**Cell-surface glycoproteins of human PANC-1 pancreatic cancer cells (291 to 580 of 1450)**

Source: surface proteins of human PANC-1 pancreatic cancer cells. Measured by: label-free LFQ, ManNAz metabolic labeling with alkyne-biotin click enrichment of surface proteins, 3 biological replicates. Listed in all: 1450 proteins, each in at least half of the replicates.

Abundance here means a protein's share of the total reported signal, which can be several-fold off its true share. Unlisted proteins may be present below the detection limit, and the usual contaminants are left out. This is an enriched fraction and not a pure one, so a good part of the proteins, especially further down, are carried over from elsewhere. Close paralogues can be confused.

291. KRT7 – Keratin, type II cytoskeletal 7	0.024%
292. SLC7A1 – High affinity cationic amino acid transporter 1	0.024%
293. SLC38A5 – Sodium-coupled neutral amino acid transporter 5	0.024%
294. RPL27 – Large ribosomal subunit protein eL27	0.024%
295. ICAM5 – Intercellular adhesion molecule 5	0.023%
296. SLC12A6 – Solute carrier family 12 member 6	0.023%
297. CA9 – Carbonic anhydrase 9	0.023%
298. AGRN – Agrin	0.022%
299. RNF213 – E3 ubiquitin-protein ligase RNF213	0.022%
300. CTPS1 – CTP synthase 1	0.022%
301. PLAU – Urokinase-type plasminogen activator	0.022%
302. F2RL1 – Proteinase-activated receptor 2	0.022%
303. IFNGR1 – Interferon gamma receptor 1	0.022%
304. COL18A1 – Collagen alpha-1(XVIII) chain	0.022%
305. PCBP1 – Poly(rC)-binding protein 1	0.022%
306. SLC9A1 – Sodium/hydrogen exchanger 1	0.021%
307. TIMM50 – Mitochondrial import inner membrane translocase subunit TIM50	0.021%
308. XPOT – Exportin-T	0.021%
309. RPL10 – Large ribosomal subunit protein uL16	0.021%
310. CRIP1 – Cysteine-rich protein 1	0.021%
311. CCT7 – T-complex protein 1 subunit eta	0.02%
312. H2BC15/H2BC14/H2BC12L/… – Histone H2B type 1-N	0.02%
313. BST2 – Bone marrow stromal antigen 2	0.02%
314. MTHFD1 – C-1-tetrahydrofolate synthase, cytoplasmic	0.02%
315. EIF4A1 – Eukaryotic initiation factor 4A-I	0.02%
316. SLC25A1 – Tricarboxylate transport protein, mitochondrial	0.02%
317. SCAMP3 – Secretory carrier-associated membrane protein 3	0.02%
318. IL6ST – Interleukin-6 receptor subunit beta	0.02%
319. SLC39A14 – Metal cation symporter ZIP14	0.02%
320. IPO9 – Importin-9	0.02%
321. ATP2B1 – Plasma membrane calcium-transporting ATPase 1	0.02%
322. IL1RAP – Interleukin-1 receptor accessory protein	0.019%
323. RELL1 – RELT-like protein 1	0.019%
324. CELSR2 – Cadherin EGF LAG seven-pass G-type receptor 2	0.019%
325. IL27RA – Interleukin-27 receptor subunit alpha	0.019%
326. SURF4 – Surfeit locus protein 4	0.019%
327. PTGES – Prostaglandin E synthase	0.019%
328. SEZ6L2 – Seizure 6-like protein 2	0.019%
329. FLVCR1 – Choline/ethanolamine transporter FLVCR1	0.019%
330. HSPD1 – 60 kDa heat shock protein, mitochondrial	0.019%
331. NPEPPS – Puromycin-sensitive aminopeptidase	0.019%
332. SLC44A2 – Choline transporter-like protein 2	0.018%
333. DSP – Desmoplakin	0.018%
334. RPL3 – Large ribosomal subunit protein uL3	0.018%
335. RPL36A – Large ribosomal subunit protein eL42	0.018%
336. PEX11B – Peroxisomal membrane protein 11B	0.018%
337. SLC1A3 – Excitatory amino acid transporter 1	0.017%
338. ADGRG6 – Adhesion G-protein coupled receptor G6	0.017%
339. GNAI3 – Guanine nucleotide-binding protein G(i) subunit alpha-3	0.017%
340. SUSD2 – Sushi domain-containing protein 2	0.017%
341. RPS28 – Small ribosomal subunit protein eS28	0.017%
342. GALNT2 – Polypeptide N-acetylgalactosaminyltransferase 2	0.017%
343. TGFBR1 – TGF-beta receptor type-1	0.017%
344. CAD – Multifunctional protein CAD	0.017%
345. DHCR7 – 7-dehydrocholesterol reductase	0.017%
346. SLC25A22 – Mitochondrial glutamate carrier 1	0.017%
347. RPS14 – Small ribosomal subunit protein uS11	0.017%
348. UQCRQ – Cytochrome b-c1 complex subunit 8	0.017%
349. RPL18 – Large ribosomal subunit protein eL18	0.017%
350. TRANK1 – TPR and ankyrin repeat-containing protein 1	0.017%
351. FLRT2 – Leucine-rich repeat transmembrane protein FLRT2	0.017%
352. RPS6 – Small ribosomal subunit protein eS6	0.016%
353. OXA1L – Mitochondrial inner membrane protein OXA1L	0.016%
354. SLITRK6 – SLIT and NTRK-like protein 6	0.016%
355. BZW2 – eIF5-mimic protein 1	0.016%
356. PIEZO1 – Piezo-type mechanosensitive ion channel component 1	0.016%
357. CACNA2D1 – Voltage-dependent calcium channel subunit alpha-2/delta-1	0.016%
358. LRFN1 – Leucine-rich repeat and fibronectin type III domain-containing protein 1	0.016%
359. HSPG2 – Basement membrane-specific heparan sulfate proteoglycan core protein	0.016%
360. SLC25A13 – Electrogenic aspartate/glutamate antiporter SLC25A13, mitochondrial	0.016%
361. MBNL1 – Muscleblind-like protein 1	0.016%
362. ANTXR2 – Anthrax toxin receptor 2	0.016%
363. M6PR – Cation-dependent mannose-6-phosphate receptor	0.015%
364. CRIP2 – Cysteine-rich protein 2	0.015%
365. HNRNPM – Heterogeneous nuclear ribonucleoprotein M	0.015%
366. NCOA3 – Nuclear receptor coactivator 3	0.015%
367. SYPL1 – Synaptophysin like 1	0.015%
368. RPS29 – Small ribosomal subunit protein uS14	0.015%
369. IDH2 – Isocitrate dehydrogenase [NADP], mitochondrial	0.015%
370. MICA – MHC class I polypeptide-related sequence A	0.015%
371. ANGPTL4 – Angiopoietin-related protein 4	0.015%
372. ATRN – Attractin	0.015%
373. NOTCH2 – Neurogenic locus notch homolog protein 2	0.015%
374. RPS4X – Small ribosomal subunit protein eS4, X isoform	0.014%
375. XPO5 – Exportin-5	0.014%
376. SLC25A11 – Mitochondrial 2-oxoglutarate/malate carrier protein	0.014%
377. CBARP – Voltage-dependent calcium channel beta subunit-associated regulatory protein	0.014%
378. KIAA0319L – Dyslexia-associated protein KIAA0319-like protein	0.014%
379. RPS27 – Small ribosomal subunit protein eS27	0.014%
380. SRP72 – Signal recognition particle subunit SRP72	0.014%
381. CPT1A – Carnitine O-palmitoyltransferase 1, liver isoform	0.014%
382. RPS11 – Small ribosomal subunit protein uS17	0.014%
383. FLNA – Filamin-A	0.014%
384. PRNP – Major prion protein	0.014%
385. PHGDH – D-3-phosphoglycerate dehydrogenase	0.014%
386. HADHA – Trifunctional enzyme subunit alpha, mitochondrial	0.013%
387. SLC19A1 – Reduced folate transporter	0.013%
388. RPS3A – Small ribosomal subunit protein eS1	0.013%
389. LRFN4 – Leucine-rich repeat and fibronectin type-III domain-containing protein 4	0.013%
390. H1-0 – Histone H1.0	0.013%
391. EIF5A – Eukaryotic translation initiation factor 5A-1	0.013%
392. SLC4A11 – Solute carrier family 4 member 11	0.013%
393. SSR3 – Translocon-associated protein subunit gamma	0.013%
394. ACAA2 – 3-ketoacyl-CoA thiolase, mitochondrial	0.013%
395. TXN – Thioredoxin	0.013%
396. RPL23 – Large ribosomal subunit protein uL14	0.013%
397. SEC61A1 – Protein transport protein Sec61 subunit alpha isoform 1	0.013%
398. IPO4 – Importin-4	0.013%
399. SLC12A2 – Solute carrier family 12 member 2	0.012%
400. RPL13 – Large ribosomal subunit protein eL13	0.012%
401. ARF4 – ADP-ribosylation factor 4	0.012%
402. HSD17B11 – Estradiol 17-beta-dehydrogenase 11	0.012%
403. ITGB8 – Integrin beta-8	0.012%
404. MGST3 – Glutathione S-transferase 3, mitochondrial	0.012%
405. STT3A – Dolichyl-diphosphooligosaccharide--protein glycosyltransferase subunit STT3A	0.012%
406. TUBB6 – Tubulin beta-6 chain	0.012%
407. RPL36 – Large ribosomal subunit protein eL36	0.012%
408. GGT1/GGT3P/GGT2P – Glutathione hydrolase 1 proenzyme	0.012%
409. HSPA9 – Stress-70 protein, mitochondrial	0.012%
410. JAG1 – Protein jagged-1	0.012%
411. IL17RA – Interleukin-17 receptor A	0.012%
412. UGDH – UDP-glucose 6-dehydrogenase	0.012%
413. CADM4 – Cell adhesion molecule 4	0.011%
414. SOAT1 – Sterol O-acyltransferase 1	0.011%
415. RPS10 – Small ribosomal subunit protein eS10	0.011%
416. MFGE8 – Lactadherin	0.011%
417. MTCH2 – Mitochondrial carrier homolog 2	0.011%
418. USP9X – Ubiquitin carboxyl-terminal hydrolase 9X	0.011%
419. GOLM2 – Protein GOLM2	0.011%
420. NAMPT – Nicotinamide phosphoribosyltransferase	0.011%
421. CLMP – CXADR-like membrane protein	0.011%
422. ERBIN – Erbin	0.011%
423. RPL17 – Large ribosomal subunit protein uL22	0.011%
424. MYOF – Myoferlin	0.011%
425. PCNA – Proliferating cell nuclear antigen	0.011%
426. CNNM1 – Metal transporter CNNM1	0.011%
427. MT-ATP8 – ATP synthase F(0) complex subunit 8	0.011%
428. SLC25A4 – ADP/ATP translocase 1	0.011%
429. ITPR3 – Inositol 1,4,5-trisphosphate-gated calcium channel ITPR3	0.01%
430. TRIM33 – E3 ubiquitin-protein ligase TRIM33	0.01%
431. SERINC3 – Serine incorporator 3	0.01%
432. FANCI – Fanconi anemia group I protein	0.01%
433. TYRO3 – Tyrosine-protein kinase receptor TYRO3	0.01%
434. FLRT3 – Leucine-rich repeat transmembrane protein FLRT3	0.01%
435. ITFG1 – T-cell immunomodulatory protein	0.01%
436. LAMA5 – Laminin subunit alpha-5	0.01%
437. TAP1 – Antigen peptide transporter 1	0.01%
438. LAMB3 – Laminin subunit beta-3	0.01%
439. SLC7A6 – Y+L amino acid transporter 2	0.01%
440. AHNAK – Neuroblast differentiation-associated protein AHNAK	0.01%
441. RAC1/RAC3/RAC2 – Ras-related C3 botulinum toxin substrate 1	0.01%
442. CCT2 – T-complex protein 1 subunit beta	0.01%
443. TM9SF3 – Transmembrane 9 superfamily member 3	0.0099%
444. TMEM30A – Cell cycle control protein 50A	0.0099%
445. SLC26A6 – Solute carrier family 26 member 6	0.0098%
446. RPS2 – Small ribosomal subunit protein uS5	0.0098%
447. AFG3L2 – Mitochondrial inner membrane m-AAA protease component AFG3L2	0.0097%
448. SFXN3 – Sideroflexin-3	0.0097%
449. IL10RB – Interleukin-10 receptor subunit beta	0.0096%
450. TNPO3 – Transportin-3	0.0096%
451. FADS1 – Acyl-CoA (8-3)-desaturase	0.0096%
452. LDHA – L-lactate dehydrogenase A chain	0.0093%
453. MPZL2 – Myelin protein zero-like protein 2	0.0093%
454. SLC25A25 – Mitochondrial adenyl nucleotide antiporter SLC25A25	0.0092%, found in 2 of 3
455. LRPPRC – Leucine-rich PPR motif-containing protein, mitochondrial	0.0092%
456. ICOSLG – ICOS ligand	0.0091%
457. TENM3 – Teneurin-3	0.009%
458. SLC6A9 – Sodium- and chloride-dependent glycine transporter 1	0.009%
459. ACVR1 – Activin receptor type-1	0.0089%
460. VLDLR – Very low-density lipoprotein receptor	0.0089%
461. NPC1 – NPC intracellular cholesterol transporter 1	0.0088%
462. MARS1 – Methionine--tRNA ligase, cytoplasmic	0.0088%
463. OPA1 – Dynamin-like GTPase OPA1, mitochondrial	0.0087%
464. SLC1A4 – Neutral amino acid transporter A	0.0087%
465. NEK7 – Serine/threonine-protein kinase Nek7	0.0087%
466. LBR – Delta(14)-sterol reductase LBR	0.0087%
467. S100A10 – Protein S100-A10	0.0087%
468. KCNMA1 – Calcium-activated potassium channel subunit alpha-1	0.0087%
469. DSTN – Destrin	0.0087%
470. GOLIM4 – Golgi integral membrane protein 4	0.0086%
471. RPS20 – Small ribosomal subunit protein uS10	0.0085%
472. EBP – 3-beta-hydroxysteroid-Delta(8),Delta(7)-isomerase	0.0085%
473. TRIP13 – Pachytene checkpoint protein 2 homolog	0.0085%
474. TMEM41B – Transmembrane protein 41B	0.0085%
475. CLPTM1L – Lipid scramblase CLPTM1L	0.0084%
476. ESYT2 – Extended synaptotagmin-2	0.0084%
477. FZD6 – Frizzled-6	0.0083%
478. ABHD16A – Phosphatidylserine lipase ABHD16A	0.0083%
479. ADGRG1 – Adhesion G-protein coupled receptor G1	0.0082%
480. SLITRK5 – SLIT and NTRK-like protein 5	0.0082%
481. LRRC8A – Volume-regulated anion channel subunit LRRC8A	0.0082%
482. ATXN10 – Ataxin-10	0.0081%
483. TTYH3 – Protein tweety homolog 3	0.0081%
484. MYORG – Myogenesis-regulating glycosidase	0.0081%
485. GSTK1 – Glutathione S-transferase kappa 1	0.008%
486. ATP7A – Copper-transporting ATPase 1	0.008%
487. LPCAT1 – Lysophosphatidylcholine acyltransferase 1	0.008%
488. SEC61G – Protein transport protein Sec61 subunit gamma	0.0079%
489. APLP2 – Amyloid beta precursor like protein 2	0.0078%
490. ATP13A3 – Polyamine-transporting ATPase 13A3	0.0078%
491. ATP2B4 – Plasma membrane calcium-transporting ATPase 4	0.0078%
492. IDH3A – Isocitrate dehydrogenase [NAD] subunit alpha, mitochondrial	0.0077%
493. ULBP3 – UL16-binding protein 3	0.0077%
494. AHSA1 – Activator of 90 kDa heat shock protein ATPase homolog 1	0.0077%
495. AMIGO2 – Amphoterin-induced protein 2	0.0076%
496. RPS9 – Small ribosomal subunit protein uS4	0.0076%
497. LAMP2 – Lysosome-associated membrane glycoprotein 2	0.0076%
498. ELFN1 – Protein ELFN1	0.0076%
499. TNFRSF10A – Tumor necrosis factor receptor superfamily member 10A	0.0076%
500. ADAM9 – Disintegrin and metalloproteinase domain-containing protein 9	0.0076%
501. ANKH – Mineralization regulator ANKH	0.0076%
502. RPN2 – Dolichyl-diphosphooligosaccharide--protein glycosyltransferase subunit 2	0.0076%
503. BMPR1A – Bone morphogenetic protein receptor type-1A	0.0075%
504. ELOVL5 – Very long chain fatty acid elongase 5	0.0074%
505. TMEM97 – Sigma intracellular receptor 2	0.0074%
506. PCID2 – PCI domain-containing protein 2	0.0074%
507. GPR107 – Protein GPR107	0.0074%
508. MON2 – Protein MON2 homolog	0.0074%
509. IL13RA1 – Interleukin-13 receptor subunit alpha-1	0.0074%
510. PCCA – Propionyl-CoA carboxylase alpha chain, mitochondrial	0.0073%
511. NTPCR – Cancer-related nucleoside-triphosphatase	0.0073%
512. ZC3HAV1L – Zinc finger CCCH-type antiviral protein 1-like	0.0073%
513. FZD2 – Frizzled-2	0.0073%
514. RASSF6 – Ras association domain-containing protein 6	0.0072%, found in 2 of 3
515. ZC3HAV1 – Zinc finger CCCH-type antiviral protein 1	0.0072%
516. HEATR1 – HEAT repeat-containing protein 1	0.0072%
517. TUBA4A – Tubulin alpha-4A chain	0.0072%
518. SMOC1 – SPARC-related modular calcium-binding protein 1	0.0072%
519. MAP2K3 – Dual specificity mitogen-activated protein kinase kinase 3	0.0072%
520. LAMP1 – Lysosome-associated membrane glycoprotein 1	0.0071%
521. KDELR2 – ER lumen protein-retaining receptor 2	0.0071%
522. KCT2 – Keratinocyte-associated transmembrane protein 2	0.0071%
523. HACD2 – Very-long-chain (3R)-3-hydroxyacyl-CoA dehydratase 2	0.007%
524. SQSTM1 – Sequestosome-1	0.007%
525. ATP5MK – ATP synthase F(0) complex subunit k, mitochondrial	0.007%
526. ZMPSTE24 – CAAX prenyl protease 1 homolog	0.007%
527. KIAA1549 – UPF0606 protein KIAA1549	0.007%
528. TXNDC5 – Thioredoxin domain-containing protein 5	0.007%
529. ILVBL – 2-hydroxyacyl-CoA lyase 2	0.0069%
530. TIMM44 – Mitochondrial import inner membrane translocase subunit TIM44	0.0069%
531. PTPMT1 – Phosphatidylglycerophosphatase and protein-tyrosine phosphatase 1	0.0069%
532. RAB34 – Ras-related protein Rab-34	0.0069%
533. NCEH1 – Neutral cholesterol ester hydrolase 1	0.0069%
534. CTNND1 – Catenin delta-1	0.0068%
535. NGFR – Tumor necrosis factor receptor superfamily member 16	0.0068%
536. TFPI – Tissue factor pathway inhibitor	0.0068%
537. HACD3 – Very-long-chain (3R)-3-hydroxyacyl-CoA dehydratase 3	0.0068%
538. CD63 – CD63 antigen	0.0068%
539. CCT5 – T-complex protein 1 subunit epsilon	0.0067%
540. GART – Trifunctional purine biosynthetic protein adenosine-3	0.0067%
541. SLC12A4 – Solute carrier family 12 member 4	0.0066%
542. SMPD4 – Sphingomyelin phosphodiesterase 4	0.0066%
543. EMB – Embigin	0.0066%
544. TAP2 – Antigen peptide transporter 2	0.0066%
545. NLGN2 – Neuroligin-2	0.0066%
546. COPG1 – Coatomer subunit gamma-1	0.0065%
547. NNT – NAD(P) transhydrogenase, mitochondrial	0.0065%
548. LRRC15 – Leucine-rich repeat-containing protein 15	0.0065%
549. ITGB3 – Integrin beta-3	0.0065%, found in 2 of 3
550. RIGI – Antiviral innate immune response receptor RIG-I	0.0065%
551. RPL35A – Large ribosomal subunit protein eL33	0.0064%
552. NCLN – BOS complex subunit NCLN	0.0064%
553. MYH9 – Myosin-9	0.0064%
554. DPM1 – Dolichol-phosphate mannosyltransferase subunit 1	0.0064%
555. EIF5B – Eukaryotic translation initiation factor 5B	0.0064%
556. SCRIB – Protein scribble homolog	0.0063%
557. GNAI2 – Guanine nucleotide-binding protein G(i) subunit alpha-2	0.0063%
558. ABCC5 – ATP-binding cassette sub-family C member 5	0.0062%
559. PTPRS – Receptor-type tyrosine-protein phosphatase S	0.0062%
560. CCT8 – T-complex protein 1 subunit theta	0.0062%
561. SLC25A10 – Mitochondrial dicarboxylate carrier	0.0061%
562. EPHA5 – Ephrin type-A receptor 5	0.0061%
563. RPS19 – Small ribosomal subunit protein eS19	0.0061%
564. QSOX2 – Sulfhydryl oxidase 2	0.006%
565. GPD2 – Glycerol-3-phosphate dehydrogenase, mitochondrial	0.006%
566. PDCD1LG2 – Programmed cell death 1 ligand 2	0.006%
567. FAM171A2 – Protein FAM171A2	0.006%
568. COPB1 – Coatomer subunit beta	0.006%
569. ATG9A – Autophagy-related protein 9A	0.0059%
570. TMEM165 – Putative divalent cation/proton antiporter TMEM165	0.0059%
571. KPNA2 – Importin subunit alpha-1	0.0059%
572. NIBAN2 – Protein Niban 2	0.0059%
573. MME – Neprilysin	0.0059%
574. LAMC1 – Laminin subunit gamma-1	0.0059%
575. TMEM248 – Transmembrane protein 248	0.0059%
576. ELOVL1 – Very long chain fatty acid elongase 1	0.0058%
577. NECTIN1 – Nectin-1	0.0058%
578. GPX8 – Probable glutathione peroxidase 8	0.0058%
579. TGFBR2 – TGF-beta receptor type-2	0.0058%
580. CRLF2 – Cytokine receptor-like factor 2	0.0058%